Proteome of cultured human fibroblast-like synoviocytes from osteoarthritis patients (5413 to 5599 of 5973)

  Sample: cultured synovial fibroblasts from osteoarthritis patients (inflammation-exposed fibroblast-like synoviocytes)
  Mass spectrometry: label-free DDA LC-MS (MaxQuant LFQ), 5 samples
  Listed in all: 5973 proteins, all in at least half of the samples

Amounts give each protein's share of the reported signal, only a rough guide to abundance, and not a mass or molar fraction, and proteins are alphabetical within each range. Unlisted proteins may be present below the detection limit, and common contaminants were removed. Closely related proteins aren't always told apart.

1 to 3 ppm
gene	description
ABHD5	1-acylglycerol-3-phosphate O-acyltransferase ABHD5
AGAP1	Arf-GAP with GTPase, ANK repeat and PH domain-containing protein 1
ASF1A	Histone chaperone ASF1A
ATM	Serine-protein kinase ATM
BNIP3	BCL2/adenovirus E1B 19 kDa protein-interacting protein 3
BORCS8	BLOC-1-related complex subunit 8
BRAT1	Integrator complex assembly factor BRAT1
C11orf98	Uncharacterized protein C11orf98
C1orf21	Uncharacterized protein C1orf21
C7orf25	UPF0415 protein C7orf25
CACHD1	VWFA and cache domain-containing protein 1
CACUL1	CDK2-associated and cullin domain-containing protein 1
CAMSAP1	Calmodulin-regulated spectrin-associated protein 1
CBY1	Protein chibby homolog 1
CCN3	CCN family member 3
CCNDBP1	Cyclin-D1-binding protein 1
CDK12	Cyclin-dependent kinase 12
CDK2	Cyclin-dependent kinase 2
CDK7	Cyclin-dependent kinase 7
CDKN1B	Cyclin-dependent kinase inhibitor 1B
CHST3	Carbohydrate sulfotransferase 3
CINP	Cyclin-dependent kinase 2-interacting protein
COA5	Cytochrome c oxidase assembly factor 5
CRIM1	Cysteine-rich motor neuron 1 protein
CSGALNACT2	Chondroitin sulfate N-acetylgalactosaminyltransferase 2
CYLD	Ubiquitin carboxyl-terminal hydrolase CYLD
DENND1A	DENN domain-containing protein 1A
DIAPH3	Protein diaphanous homolog 3
DPAGT1	UDP-N-acetylglucosamine--dolichyl-phosphate N-acetylglucosaminephosphotransferase
DUSP22	Dual specificity protein phosphatase 22
ECD	Protein ecdysoneless homolog
EIF4EBP1	Eukaryotic translation initiation factor 4E-binding protein 1
EPHB3	Ephrin type-B receptor 3
ERAL1	GTPase Era, mitochondrial
ERBB2	Receptor tyrosine-protein kinase erbB-2
ERCC4	DNA repair endonuclease XPF
ESF1	ESF1 homolog
EXTL2	Exostosin-like 2
F13A1	Coagulation factor XIII A chain
FAM213B	Prostamide/prostaglandin F synthase
FANCA	Fanconi anemia group A protein
FBXW9	F-box/WD repeat-containing protein 9
FDFT1	Squalene synthase
FERRY3	Ferry endosomal RAB5 effector complex subunit 3
FEZ1	Fasciculation and elongation protein zeta-1
FMO4	Dimethylaniline monooxygenase [N-oxide-forming] 4
FOXK2	Forkhead box protein K2
FOXP1	Forkhead box protein P1
FRYL	Protein furry homolog-like
FZD7	Frizzled-7
GCHFR	GTP cyclohydrolase 1 feedback regulatory protein
GLE1	mRNA export factor GLE1
GPAT4	Glycerol-3-phosphate acyltransferase 4
GPC6	Glypican-6
GPR89A/GPR89B	Golgi pH regulator A
GPRC5A	Retinoic acid-induced protein 3
HEMK2	Methyltransferase HEMK2
HLA-E	HLA class I histocompatibility antigen, alpha chain E
HMGCS1	Hydroxymethylglutaryl-CoA synthase, cytoplasmic
HMGN5	High mobility group nucleosome-binding domain-containing protein 5
IDNK	Probable gluconokinase
IGF2	Insulin-like growth factor 2
INPP4B	Inositol polyphosphate 4-phosphatase type II
IQGAP3	Ras GTPase-activating-like protein IQGAP3
IRS2	Insulin receptor substrate 2
JAG1	Protein jagged-1
KCTD7	BTB/POZ domain-containing protein KCTD7
KIF11	Kinesin-like protein KIF11
KNL1	Outer kinetochore KNL1 complex subunit KNL1
KSR1	Kinase suppressor of Ras 1
KXD1	KxDL motif-containing protein 1
LACC1	Purine nucleoside phosphorylase LACC1
LLPH	Protein LLP homolog
LOXL3	Lysyl oxidase homolog 3
LPIN3	Phosphatidate phosphatase LPIN3
LTBP1	Latent-transforming growth factor beta-binding protein 1
LYSMD3	LysM and putative peptidoglycan-binding domain-containing protein 3
LYST	Lysosomal-trafficking regulator
LZTR1	Leucine-zipper-like transcriptional regulator 1
MADD	MAP kinase-activating death domain protein
MALSU1	Mitochondrial assembly of ribosomal large subunit protein 1
MAPK12	Mitogen-activated protein kinase 12
MAZ	Myc-associated zinc finger protein
MCAM	Cell surface glycoprotein MUC18
MCC	Colorectal mutant cancer protein
MED1	Mediator of RNA polymerase II transcription subunit 1
MED12	Mediator of RNA polymerase II transcription subunit 12
MED29	Mediator of RNA polymerase II transcription subunit 29
MEF2D	Myocyte-specific enhancer factor 2D
MEGF6	Multiple epidermal growth factor-like domains protein 6
MET	Hepatocyte growth factor receptor
METTL2B	tRNA N(3)-cytidine methyltransferase METTL2B
MIER1	Mesoderm induction early response protein 1
MINDY1	Ubiquitin carboxyl-terminal hydrolase MINDY-1
MLLT1	Protein ENL
MLYCD	Malonyl-CoA decarboxylase, mitochondrial
MPC1	Mitochondrial pyruvate carrier 1
MSMO1	Methylsterol monooxygenase 1
NAA30	N-alpha-acetyltransferase 30
NBR1	Next to BRCA1 gene 1 protein
NCALD	Neurocalcin-delta
NCK2	Cytoplasmic protein NCK2
NDUFC1	NADH dehydrogenase [ubiquinone] 1 subunit C1, mitochondrial
NEK8	Serine/threonine-protein kinase Nek8
NFKBIA	NF-kappa-B inhibitor alpha
NIP7	60S ribosome subunit biogenesis protein NIP7 homolog
NOP14	Nucleolar protein 14
NSMCE1	Non-structural maintenance of chromosomes element 1 homolog
NUDT19	Acyl-coenzyme A diphosphatase NUDT19
OSGEPL1	tRNA N6-adenosine threonylcarbamoyltransferase, mitochondrial
PBRM1	Protein polybromo-1
PDE1A	Dual specificity calcium/calmodulin-dependent 3',5'-cyclic nucleotide phosphodiesterase 1A
PFKFB2	6-phosphofructo-2-kinase/fructose-2,6-bisphosphatase 2
PI4KB	Phosphatidylinositol 4-kinase beta
PIGBOS1	Protein PIGBOS1
PLA2R1	Secretory phospholipase A2 receptor
PLEKHA1	Pleckstrin homology domain-containing family A member 1
PLEKHA4	Pleckstrin homology domain-containing family A member 4
PLEKHF2	Pleckstrin homology domain-containing family F member 2
PLSCR1	Phospholipid scramblase 1
PLXNA4	Plexin-A4
PNKD	Probable thioesterase PNKD
PNPLA4	Patatin-like phospholipase domain-containing protein 4
POLR1E	DNA-directed RNA polymerase I subunit RPA49
PROS1	Vitamin K-dependent protein S
PRUNE1	Exopolyphosphatase PRUNE1
PXMP2	Peroxisomal membrane protein 2
RAC2	Ras-related C3 botulinum toxin substrate 2
RANBP10	Ran-binding protein 10
RBM19	Probable RNA-binding protein 19
RBM33	RNA-binding protein 33
RBM4B	RNA-binding protein 4B
RGS19	Regulator of G-protein signaling 19
RIC1	Guanine nucleotide exchange factor subunit RIC1
RIOK1	Serine/threonine-protein kinase RIO1
RNF181	E3 ubiquitin-protein ligase RNF181
RNF7	RING-box protein 2
RPS19BP1	Active regulator of SIRT1
RSPRY1	RING finger and SPRY domain-containing protein 1
RXRB	Retinoic acid receptor RXR-beta
RYBP	RING1 and YY1-binding protein
SETD1A	Histone-lysine N-methyltransferase SETD1A
SETMAR	Histone-lysine N-methyltransferase SETMAR
SLC25A19	Mitochondrial thiamine pyrophosphate carrier
SLC25A51/SLC25A52	Mitochondrial nicotinamide adenine dinucleotide transporter SLC25A51
SLC36A1	Proton-coupled amino acid transporter 1
SLC46A3	Lysosomal proton-coupled steroid conjugate and bile acid symporter SLC46A3
SLC4A1AP	Kanadaptin
SLC7A5	Large neutral amino acids transporter small subunit 1
SLC9B2	Sodium/hydrogen exchanger 9B2
SMIM12	Small integral membrane protein 12
SNX19	Sorting nexin-19
SPIRE1	Protein spire homolog 1
SPOCK1	Testican-1
SPPL2B	Signal peptide peptidase-like 2B
SSC5D	Soluble scavenger receptor cysteine-rich domain-containing protein SSC5D
STARD10	START domain-containing protein 10
SUGCT	Succinyl-CoA:glutarate CoA-transferase
TCF12	Transcription factor 12
THBD	Thrombomodulin
THG1L	Probable tRNA(His) guanylyltransferase
TK1	Thymidine kinase, cytosolic
TMA16	Translation machinery-associated protein 16
TRAF3IP1	TRAF3-interacting protein 1
TRMT61B	tRNA (adenine(58)-N(1))-methyltransferase, mitochondrial
TSPAN14	Tetraspanin-14
TTC17	Tetratricopeptide repeat protein 17
UBE3B	Ubiquitin-protein ligase E3B
UPRT	Uracil phosphoribosyltransferase homolog
URB1	Nucleolar pre-ribosomal-associated protein 1
URB2	Unhealthy ribosome biogenesis protein 2 homolog
UXS1	UDP-glucuronic acid decarboxylase 1
VAMP4	Vesicle-associated membrane protein 4
VEZF1	Vascular endothelial zinc finger 1
VHL	von Hippel-Lindau disease tumor suppressor
VIRMA	Protein virilizer homolog
VLDLR	Very low-density lipoprotein receptor
VMP1	Vacuole membrane protein 1
VNN1	Pantetheinase
WBP4	WW domain-binding protein 4
WDR20	WD repeat-containing protein 20
WDR55	WD repeat-containing protein 55
ZEB1	Zinc finger E-box-binding homeobox 1
ZHX3	Zinc fingers and homeoboxes protein 3
ZNF148	Zinc finger protein 148
ZNF330	Zinc finger protein 330
ZNF346	Zinc finger protein 346